Epsin-1 (Epn1) in Mus musculus

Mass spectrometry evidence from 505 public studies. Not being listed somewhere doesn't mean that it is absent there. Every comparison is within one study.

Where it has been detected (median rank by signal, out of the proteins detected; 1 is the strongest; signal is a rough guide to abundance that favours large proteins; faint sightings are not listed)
olfactory bulb | no. 410 of 3600 (3 studies, 370 to 630)
frontal cortex | no. 510 of 4200 (3 studies, 350 to 660)
corpus callosum | no. 680 of 5100 (2 studies, 430 to 930)
midbrain | no. 730 of 5100 (1 study)
immortalized macrophages | no. 720 of 4900 (1 study)
hippocampal CA pyramidal cell layer | no. 630 of 3800 (1 study)
striatum | no. 730 of 4700 (11 studies, middle half 650 to 830)
dentate gyrus granule cell layer | no. 660 of 3700 (1 study)
prefrontal cortex | no. 810 of 5600 (4 studies, 730 to 960)
hippocampus | no. 730 of 4100 (47 studies, middle half 540 to 1000)
splenic red pulp macrophages | no. 980 of 6400 (1 study)
medial prefrontal cortex | no. 620 of 2400 (1 study)
thalamus | no. 950 of 5200 (2 studies, 630 to 1300)
caudate putamen | no. 510 of 1500 (1 study)
brain | no. 910 of 4400 (46 studies, middle half 740 to 1200)
cortex | no. 810 of 3400 (4 studies, 670 to 1900)
nucleus accumbens | no. 680 of 1900 (3 studies, 580 to 1100)
motor cortex | no. 740 of 2100 (1 study)
cerebral cortex | no. 1100 of 4500 (15 studies, middle half 760 to 1600)
liver endothelial cells | no. 1100 of 4100 (1 study)
medial forebrain bundle | no. 660 of 1500 (1 study)
reticulocytes | no. 750 of 1900 (1 study)
cerebellum | no. 1200 of 4500 (10 studies, middle half 740 to 1800)
ventral mesencephalon | no. 660 of 1500 (1 study)
dentate gyrus | no. 1100 of 3800 (2 studies, 270 to 2000)
cultured hippocampal neurons | no. 1200 of 4400 (1 study)
cultured microglia | no. 1500 of 7000 (1 study)
hippocampal neurons | no. 1600 of 7300 (2 studies, 1100 to 2200)
visceral adipose tissue | no. 1800 of 8700 (1 study)
subcutaneous adipose tissue | no. 1800 of 8700 (1 study)
peritoneal macrophages | no. 1600 of 6800 (1 study)
lung fibroblasts | no. 1600 of 7100 (1 study)
liver sinusoidal endothelial cells | no. 1600 of 6500 (1 study)
mixed forebrain culture | no. 1200 of 3300 (1 study)
retina | no. 1300 of 4400 (13 studies, middle half 1100 to 1700)
primary hepatocytes | no. 1400 of 4900 (2 studies, 990 to 1900)
hypothalamus | no. 1400 of 3900 (9 studies, middle half 1000 to 1500)
brain endothelial cells | no. 1600 of 5500 (3 studies, 1400 to 2100)
hepatocytes | no. 1800 of 6600 (3 studies, 740 to 2500)
ventral tegmental area | no. 1200 of 3200 (1 study)
spinal cord | no. 1300 of 3400 (4 studies, 810 to 1800)
forebrain excitatory neurons | no. 1500 of 4700 (1 study)
muscle | no. 1400 of 3500 (1 study)
neural retina | no. 1900 of 6200 (2 studies, 1700 to 2000)
brainstem | no. 1700 of 5000 (2 studies, 1600 to 1800)
cortical neurons | no. 1700 of 4900 (7 studies, 1000 to 3200)
primary neurons | no. 2400 of 9200 (1 study)
peritoneal exudate cells | no. 1700 of 4700 (1 study)
cortico-hippocampal neurons | no. 1600 of 3800 (1 study)
RAW264.7 cells | no. 1800 of 4900 (1 study)
intestine | no. 2300 of 7600 (3 studies, 1100 to 2900)
cortical astrocytes | no. 2100 of 6500 (1 study)
hippocampal slice culture | no. 1100 of 1800 (1 study)
heart infarct border zone | no. 1400 of 2900 (1 study)
peripheral nerve | no. 1400 of 2900 (1 study)
mast cells | no. 2200 of 6600 (1 study)
forebrain | no. 1800 of 4700 (2 studies, 450 to 3200)
liver | no. 1900 of 5100 (74 studies, middle half 1500 to 2300)
sciatic nerve | no. 1800 of 4500 (5 studies, 1600 to 2000)
forearm bone | no. 2200 of 6400 (1 study)
Hoxb8-derived macrophages | no. 1900 of 5100 (2 studies, 1700 to 2200)
dorsal root ganglion macrophages | no. 1200 of 1900 (1 study)
microglia | no. 2200 of 6100 (8 studies, middle half 1700 to 3000)
kidney | no. 2100 of 5900 (17 studies, middle half 2100 to 2700)
Th17 cells | no. 2200 of 6000 (1 study)
marginal zone B cells | no. 2000 of 4900 (1 study)
splenic marginal zone B cells | no. 2000 of 4900 (1 study)
MIN6 cells | no. 2600 of 8300 (1 study)
mini-oocytes | no. 2200 of 6000 (1 study)
femur | no. 2300 of 6200 (1 study)
MH22a cells | no. 2300 of 6300 (1 study)
Purkinje cells | no. 1500 of 2600 (1 study)
large intestine | no. 2500 of 7300 (1 study)
right atrium | no. 2100 of 5500 (2 studies, 2100 to 2200)
bone marrow-derived macrophages | no. 2300 of 6100 (9 studies, middle half 1800 to 2700)
blood myeloid cells | no. 2300 of 6000 (1 study)
left atrium | no. 2200 of 5300 (2 studies, 2000 to 2300)
lung | no. 2300 of 5800 (17 studies, middle half 1900 to 3000)
blood basophils | no. 1800 of 3700 (1 study)
pelvis | no. 2400 of 6100 (1 study)
heart | no. 2100 of 4700 (18 studies, middle half 1800 to 2800)
spleen | no. 2600 of 7000 (10 studies, middle half 2000 to 2800)
macrophages | no. 2300 of 5500 (2 studies, 2100 to 2500)
dorsal root ganglion | no. 2800 of 7900 (3 studies, 2700 to 3100)
colon | no. 2700 of 7500 (5 studies, 1600 to 5000)
kidney glomerulus | no. 2900 of 8800 (1 study)
epididymal white adipose tissue | no. 2300 of 5500 (4 studies, 1400 to 3300)
fetal liver HSPCs | no. 1900 of 3800 (1 study)
skin fibroblasts | no. 2400 of 5400 (1 study)
NSC-34 cells | no. 2600 of 6300 (1 study)
bone marrow monocytes | no. 2100 of 4100 (1 study)
fibroblasts | no. 2900 of 7900 (1 study)
NIH-3T3 cells | no. 2800 of 6800 (1 study)
left ventricle | no. 2300 of 4900 (4 studies, 1800 to 2800)
cortical neurons (Mus musculus with West Nile virus) | no. 2400 of 4800 (1 study)
pancreas | no. 2900 of 7400 (2 studies, 2700 to 3200)
glomerulus | no. 2700 of 6300 (3 studies, 2400 to 3500)
subcutaneous white adipose tissue | no. 2700 of 6100 (3 studies, 2500 to 2800)
spinal cord macrophages | no. 3100 of 8400 (1 study)
skeletal muscle | no. 2400 of 4600 (5 studies, 1400 to 5000)
3T3-L1 adipocytes | no. 1900 of 3000 (1 study)
pancreatic cancer organoids | no. 2500 of 5100 (1 study)
pericytes | no. 2500 of 5000 (1 study)
gonadal adipose tissue | no. 2800 of 6400 (1 study)
brown adipose tissue | no. 2700 of 6000 (5 studies, 1600 to 3200)
circle of Willis | no. 2200 of 4000 (1 study)
bone marrow | no. 3100 of 7600 (2 studies)
small intestine | no. 2800 of 6000 (2 studies, 2000 to 3500)
embryonic cerebral cortex | no. 2800 of 6200 (2 studies, 2400 to 3200)
Paneth cells | no. 2400 of 4600 (1 study)
cecum | no. 2300 of 4200 (1 study)
glomeruli | no. 3500 of 9700 (1 study)
kidney tubules | no. 2800 of 6100 (2 studies, 2700 to 2900)
right ventricle | no. 2500 of 4900 (3 studies, 1900 to 2500)
aorta | no. 2400 of 4400 (3 studies, 2200 to 2700)
cortical GFP-negative cells | no. 2100 of 3200 (1 study)
immortalized bone marrow-derived macrophages | no. 2200 of 3500 (3 studies, 1800 to 2800)
stomach | no. 3200 of 7700 (3 studies, 2100 to 3400)
soleus muscle | no. 2600 of 5000 (3 studies, 2600 to 2800)
lung adenocarcinoma cells | no. 2800 of 5500 (1 study)
glomerular endothelial cells | no. 2400 of 4000 (1 study)
Paneth cells (Mus musculus with Salmonella enterica) | no. 2500 of 4600 (1 study)
CD8+ T cells | no. 3100 of 6800 (8 studies, middle half 2600 to 4400)
B cells | no. 3100 of 6800 (2 studies, 2700 to 3500)
podocytes | no. 2800 of 5500 (2 studies, 2200 to 3400)
heart left ventricle | no. 2600 of 4600 (2 studies, 2000 to 3200)
calvarial osteoblasts | no. 2600 of 4800 (1 study)
full-grown oocytes | no. 2500 of 4200 (1 study)
paw skin | no. 3200 of 6900 (2 studies, 2500 to 3800)
astrocytes | no. 3200 of 6800 (2 studies, 2400 to 3900)
spermatocytes | no. 3200 of 7000 (1 study)
IMG microglial cells | no. 3400 of 8100 (1 study)
KPK cells | no. 2300 of 3700 (1 study)
lens | no. 2200 of 3200 (1 study)
N9 microglia | no. 3100 of 6300 (1 study)
spleen B cells | no. 3000 of 5900 (2 studies, 2700 to 3300)
AML12 cells | no. 2500 of 4100 (3 studies, 1800 to 3700)
KP-1 cells | no. 2400 of 3600 (1 study)
alveolar macrophages | no. 2500 of 4000 (1 study)
pancreatic cancer cells | no. 3400 of 7100 (1 study)
CD4+ T cells | no. 3300 of 6700 (4 studies, 2800 to 4400)
thymus | no. 3600 of 7800 (3 studies, 2300 to 3700)
pancreatic islets | no. 3400 of 7200 (4 studies, 2200 to 4100)
testis | no. 3300 of 6600 (6 studies, 2300 to 3700)
gastrocnemius muscle | no. 2800 of 4700 (2 studies, 2500 to 3000)
osteoclasts | no. 2400 of 3400 (1 study)
gonadal white adipocytes | no. 3600 of 7600 (1 study)
MutuDC cells | no. 3300 of 6400 (1 study)
ovary | no. 3400 of 6900 (2 studies, 3200 to 3600)
intestinal epithelial cells | no. 3500 of 7300 (1 study)
peritoneal mast cells | no. 2900 of 4700 (1 study)
ileum | no. 3300 of 6100 (1 study)
bEnd.3 cells | no. 3100 of 5300 (2 studies, 2900 to 3200)
iKras PDAC cells | no. 3000 of 5100 (1 study)
distal colon | no. 3300 of 6000 (1 study)
BV-2 cells | no. 3600 of 7100 (2 studies, 3400 to 3900)
B16 cells | no. 3200 of 5600 (1 study)
J774A.1 cells | no. 3400 of 5900 (1 study)
mIMCD3 cells | no. 3200 of 5400 (1 study)
round spermatids | no. 3200 of 5200 (1 study)
proximal colon | no. 3400 of 5900 (1 study)
preosteoclasts | no. 3300 of 5600 (1 study)
activated B cells | no. 3900 of 7800 (2 studies, 3700 to 4100)
cytotoxic T cells | no. 3600 of 6800 (3 studies, 840 to 4200)
activated splenocytes | no. 3200 of 5000 (1 study)
colon epithelial cells | no. 3700 of 6800 (3 studies, 3000 to 4800)
spinal cord stem cell cultures | no. 3200 of 4900 (1 study)
Hepa 1-6 cells | no. 3500 of 6100 (2 studies, 2600 to 4500)
liver-recruited macrophages | no. 3100 of 4600 (1 study)
adipose tissue | no. 3700 of 6500 (1 study)
gastric epithelial cells | no. 3000 of 4400 (1 study)
Th2 cells | no. 3900 of 7200 (2 studies, 3600 to 4200)
calvaria | no. 3100 of 4600 (1 study)
lung tumor | no. 3500 of 5500 (1 study)
AML cells | no. 3500 of 5600 (1 study)
blood progenitor cells | no. 4300 of 8300 (1 study)
spermatogonia | no. 4000 of 7300 (1 study)
ML-1 cells | no. 4000 of 7100 (1 study)
diaphragm | no. 3800 of 6100 (1 study)
hematopoietic progenitor cells | no. 4000 of 6600 (1 study)
bone marrow inflammatory monocytes | no. 4000 of 6700 (1 study)
neocortex | no. 3600 of 5100 (1 study)
thoracic aorta | no. 4400 of 7900 (1 study)
T cells | no. 4400 of 7400 (1 study)
embryonic stem cells | no. 4300 of 7200 (5 studies, 3200 to 5200)
primary myoblasts | no. 4000 of 6000 (1 study)
posterior presomitic mesoderm | no. 4400 of 7400 (1 study)
anterior presomitic mesoderm | no. 4500 of 7500 (1 study)
embryonic fibroblasts | no. 4400 of 6900 (9 studies, middle half 3100 to 4700)
somites | no. 4600 of 7500 (1 study)
neuroblastoma tumor | no. 4800 of 8200 (2 studies, 3200 to 6300)
embryo head | no. 4600 of 7400 (1 study)
γδT17 cells | no. 4200 of 6100 (1 study)
B16-F10 cells | no. 4700 of 7400 (1 study)
lymph node T cells | no. 4700 of 7000 (1 study)
hippocampal graft (Homo sapiens with Mus musculus) | no. 5000 of 7600 (1 study)
hepatoma cells | no. 5800 of 8600 (1 study)

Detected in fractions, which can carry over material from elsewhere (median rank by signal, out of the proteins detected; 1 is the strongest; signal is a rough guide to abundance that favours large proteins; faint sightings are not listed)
brain, peptide fraction (molecular weight cut-off filtrate) | no. 95 of 630 (1 study)
hippocampus, cytosol | no. 480 of 7800 (1 study)
brain, membranes | no. 230 of 1100 (1 study)
cerebral cortex, cytosol | no. 680 of 8200 (1 study)
cerebral cortex, synaptoneurosomes | no. 770 of 8600 (1 study)
bone marrow-derived dendritic cells, phagosomes | no. 400 of 2300 (1 study)
cerebral cortex, synaptosomes | no. 880 of 6400 (2 studies, 800 to 960)
cortical neuron neurites, neurites | no. 760 of 4500 (1 study)
hippocampus, synaptosomes | no. 820 of 4800 (5 studies, 460 to 1200)
hippocampus, FACS-sorted mossy fiber synaptosomes | no. 640 of 2400 (1 study)
brain endothelial cells, extracellular vesicles | no. 1100 of 4900 (1 study)
hippocampus, synaptic membranes | no. 810 of 2900 (1 study)
striatum, synaptosomes | no. 1400 of 7800 (1 study)
hippocampus, P2 membrane fraction | no. 820 of 2900 (1 study)
brain, synaptic vesicles | no. 860 of 3100 (1 study)
brain, mitochondria | no. 860 of 3100 (1 study)
brain, synaptoneurosomes | no. 1000 of 4300 (1 study)
synaptosomes | no. 870 of 3000 (1 study)
kidney, nuclear extract | no. 1400 of 7200 (1 study)
inferior colliculus, synaptosome-enriched P2 fraction | no. 1200 of 4700 (1 study)
cortical neuron soma, soma | no. 1300 of 5800 (1 study)
liver, nuclear extract | no. 1400 of 6500 (1 study)
embryonic stem cells, nucleus | no. 1600 of 6700 (1 study)
lung, nuclear extract | no. 1900 of 7400 (1 study)
mesothelial cells, membranes | no. 1800 of 6000 (1 study)
bone marrow, cytoplasm | no. 2000 of 7300 (1 study)
bone marrow, membranes | no. 2300 of 8500 (1 study)

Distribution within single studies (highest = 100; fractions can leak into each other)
cultured microglia 100, microglia 87, BV-2 cells 22
brain 100, liver 58, kidney 58
brain 100, kidney 26, heart 22, liver 20, down to bone marrow 10
dorsal spinal cord 100, sciatic nerve 57, dorsal root ganglion 31, paw skin 16

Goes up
primary B cells from mouse lymph nodes; MYCi361 vs untreated, both activated: 1.6-fold (n=3)
brain of mice; aged vs postnatal day 25: 1.9-fold (n=3)
brain of C57BL/6J mice; 4 weeks vs 1 week of age: 2.2-fold (n=9)
neutrophils differentiated from mouse Hoxb8 cells for 4 days vs mouse Hoxb8 cell-derived progenitors, before differentiation; day 4 neutrophils vs day 0 progenitors, control cells: 1.7-fold (n=3)
inguinal white adipose tissue of adult male C57BL/6J mice; high-fat diet-induced obesity vs chow-fed control: 1.9-fold (n=5)
mini-gut organoids grown from mouse Lgr5+ intestinal stem cells in Matrigel; differentiated enterocyte-like state (Wnt inhibition with IWP-2) vs crypt-like state (Wnt stimulation with CHIR99021): 2.4-fold (n=3)
mini-gut organoids grown in Matrigel from mouse Lgr5+ intestinal stem cells; differentiated (Wnt inhibition, IWP-2) vs crypt-like (Wnt stimulation, CHIR99021): 2.4-fold (n=3)
kidney of C57BL/6J mice; 4 weeks vs 1 week of age: 1.7-fold (n=10)
oocyte-like cells (mini-oocytes) induced in culture from mouse embryonic stem cells vs fully grown oocytes collected from ovaries of mice; 4F mini-oocytes (day 21) vs in vivo fully grown oocytes: 1.8-fold (n=3)
oocyte-like cells (mini-oocytes) induced in culture from mouse embryonic stem cells vs fully grown oocytes collected from ovaries of mice; 8F mini-oocytes (day 21) vs in vivo fully grown oocytes: 2.3-fold (n=3)
oocytes isolated from mouse ovaries; postnatal day 5 vs day 2: 2-fold (n=6)

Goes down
primary B cells from mouse lymph nodes, activated in culture; LPS + IL-4 stimulation vs naive: 2.3-fold (n=3)
primary B cells from mouse lymph nodes; activated vs naive: 2.1-fold (n=3)
CD19+ B cells sorted from lymph nodes of adult C57BL/6 mice; LPS and IL-4 (24 h) vs naive: 1.9-fold (n=3)
B cells purified from lymph nodes of adult C57BL/6 mice; anti-CD40 + IL-4 (40 h) vs naive: 1.8-fold (n=3)
B cells purified from lymph nodes of adult C57BL/6 mice; anti-IgM (40 h) vs naive: 2.4-fold (n=3)
B cells purified from lymph nodes of adult C57BL/6 mice; anti-IgM + anti-CD40 (40 h) vs naive: 2.8-fold (n=3)
B cells purified from lymph nodes of adult C57BL/6 mice; anti-IgM + anti-CD40 + IL-4 (40 h) vs naive: 3-fold (n=3)
B cells purified from lymph nodes of adult C57BL/6 mice; anti-IgM + IL-4 (40 h) vs naive: 2.4-fold (n=3)
cortex and hippocampus of mouse brain; Lamp2a knockout vs wild type: 1.5-fold (n=3)
EpCAM+ colonic epithelial cells sorted from distal colon of C57BL/6 mice; C. rodentium-attached vs non-attached cells, CRM12 infection at 6 dpi: 1.3-fold (n=3)
immortalized mouse macrophages (wild type); LPS (6 h) vs untreated: 2.3-fold (n=3)
immortalized mouse macrophages (wild type); LPS (24 h) vs untreated: 2-fold (n=3)
immortalized mouse macrophages with CRISPR MARCKS knockout; LPS (6 h) vs untreated, in MARCKS knockout cells: 3.3-fold (n=3)
immortalized mouse macrophages with CRISPR MARCKS knockout; LPS (24 h) vs untreated, in MARCKS knockout cells: 3.5-fold (n=3)
liver of mice; liver-specific Lonp1 knockout vs wild type: 1.8-fold (n=3)
cytoplasmic fraction of livers from 3-month-old C57BL/6 mice; hepatocyte-specific Atg7 knockout vs control: 1.6-fold
primary hepatocytes isolated from liver of adult male C57BL/6NTac mice and 2D-cultured vs liver of adult male C57BL/6NTac mice; 24 h 2D culture of primary hepatocytes vs whole liver: 1.9-fold (n=8)
sorted male germ cells from mouse testis; zygotene vs leptotene spermatocytes: 3.1-fold (n=3)
synaptic membrane fraction from striatum of mice; glutamatergic neuron-specific Fbxo7 knockout vs wild type: 2.7-fold (n=3)

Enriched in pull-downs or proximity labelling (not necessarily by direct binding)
anti-AP-2 alpha and control IgG immunoprecipitates from cerebellum of 8-week-old wild-type mice; AP-2 alpha immunoprecipitation vs control IgG immunoprecipitation: quantified only in AP-2 alpha IP (n=4)
streptavidin pull-downs of TurboID-biotinylated proteins from hippocampus-cortex of adult C57BL/6J mice expressing TurboID in neurons after 5 days of biotin in drinking water; BIN1 isoform 1-TurboID vs cytosolic TurboID proximity labeling: 2.9-fold (n=9)
anti-p62/SQSTM1 immunoprecipitates from livers of male C57BL/6J mice; anti-p62/SQSTM1 immunoprecipitation in PiZ mice vs in PiZ mice lacking p62/SQSTM1: quantified only in p62 IP PiZ (n=4)
streptavidin pull-downs from medial forebrain bundle of adult mice with APEX2 expressed in dopaminergic neurons; APEX2 labeling vs APEX2-negative control: quantified only in MFB APEX2 (n=4)
streptavidin pull-downs from striatum of adult mice with APEX2 expressed in dopaminergic neurons; APEX2 labeling vs APEX2-negative control: quantified only in Str APEX2 (n=4)
streptavidin pull-downs from ventral midbrain of adult mice with APEX2 expressed in dopaminergic neurons; APEX2 labeling vs APEX2-negative control: quantified only in VM APEX2 (n=4)

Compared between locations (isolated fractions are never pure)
Mus musculus; isolated brain endothelial cells vs full brain tissue: 4.1-fold lower (n=4)
Mus musculus; distal vs proximal colon epithelium: 1.5-fold lower (n=4)
Mus musculus; dorsal spinal cord vs dorsal root ganglia: 3.3-fold higher (n=6)
Mus musculus; kidney vs brain: 1.8-fold lower (n=2)
Mus musculus; liver vs brain: 1.7-fold lower (n=2)
Mus musculus; sorted mast cells vs total peritoneal exudate cells: 2.5-fold lower (n=6)
Mus musculus T-cell blasts; exosomes vs parental cell lysate: quantified only in CD4 exosomes (n=3)
Mus musculus T-cell blasts; TIS vs parental cell lysate: quantified only in CD8 TIS (n=3)

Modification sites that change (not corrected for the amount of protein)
S416 phosphorylation (Q80VP1): mouse Ba/F3 pro-B cells expressing JAK2 V617F; Ybx1 shRNA knockdown vs non-targeting shRNA: 1.5-fold lower (n=4)
S418 phosphorylation (Q80VP1): cultured hippocampal neurons from mouse embryos (DIV21); high KCl (56 mM, 5 min) vs low KCl (5.6 mM, 5 min): 1.3-fold lower (n=4)
S419 phosphorylation (Q80VP1): mouse 3T3-L1 adipocytes differentiated in culture; chronic insulin vs untreated, both insulin-stimulated: 3-fold higher (n=4)
S419 phosphorylation (Q80VP1): mouse Ba/F3 pro-B cells expressing JAK2; JAK2 V617F vs wild-type JAK2, both untreated: 3.7-fold lower (n=4)
S419 phosphorylation (Q80VP1): mouse Ba/F3 pro-B cells expressing JAK2; EPO vs untreated, wild-type JAK2: 3.8-fold lower (n=4)
S419 phosphorylation (Q80VP1): mouse Ba/F3 pro-B cells expressing JAK2; ruxolitinib and EPO vs EPO alone, wild-type JAK2: 6.7-fold higher (n=4)
S419 phosphorylation (Q80VP1): mouse Ba/F3 pro-B cells expressing JAK2 V617F; Ybx1 shRNA knockdown vs non-targeting shRNA: 2.2-fold lower (n=4)
S419 phosphorylation (Q80VP1): embryonic hearts of E13.5 mice; Dp1Tyb (three Dyrk1a copies) vs Dp1Tyb with Dyrk1a reduced to two copies: 1.3-fold higher (n=5)
S419 phosphorylation (Q80VP1): cultured hippocampal neurons from mouse embryos (DIV21); high KCl (56 mM, 5 min) vs low KCl (5.6 mM, 5 min): 1.6-fold lower (n=4)
S453 phosphorylation (Q80VP1): mouse 3T3-L1 adipocytes differentiated in culture; insulin (100 nM, 10 min) vs no insulin, in control cells: 5.1-fold higher (n=6)
S453 phosphorylation (Q80VP1): mouse 3T3-L1 adipocytes differentiated in culture; chronic insulin vs untreated, both insulin-stimulated: 2.6-fold lower (n=4)
S453 phosphorylation (Q80VP1): cultured hippocampal neurons from mouse embryos (DIV21); high KCl (56 mM, 5 min) vs low KCl (5.6 mM, 5 min): 1.5-fold higher (n=4)
S472 phosphorylation (Q80VP1): mouse Ba/F3 pro-B cells expressing JAK2 V617F; Ybx1 shRNA knockdown vs non-targeting shRNA: 2.9-fold lower (n=4)
T415 phosphorylation (Q80VP1): mouse Ba/F3 pro-B cells expressing JAK2; ruxolitinib and EPO vs EPO alone, wild-type JAK2: 4-fold higher (n=4)
T420 phosphorylation (Q80VP1): mouse 3T3-L1 adipocytes differentiated in culture; antimycin A vs untreated, both unstimulated: 2.1-fold higher (n=4)
T469 phosphorylation (Q80VP1): mouse Ba/F3 pro-B cells expressing JAK2; ruxolitinib and EPO vs EPO alone, wild-type JAK2: 2-fold higher (n=4)
T469 phosphorylation (Q80VP1): brain (anterior left hemisphere) of mice; P301S (PS19) tauopathy model vs wild type: 1.7-fold higher (n=4)
T469 phosphorylation (Q80VP1): ULK1/ULK2 double knockout mouse embryonic fibroblasts; HBSS starvation (1 h) vs fed DMEM, in ULK1-re-expressing cells: 2.3-fold higher (n=5)
T469+T493 phosphorylation (Q80VP1): hippocampus of 4-week-old mice; TrkC D240A;D242A knock-in vs wild type: 1.4-fold higher (n=4)
Y111 phosphotyrosine (Q80VP1): mouse NMuMG mammary epithelial cells stably expressing the indicated construct; Fgfr2 lacking exon 18 vs full-length Fgfr2: 4.3-fold higher (n=3)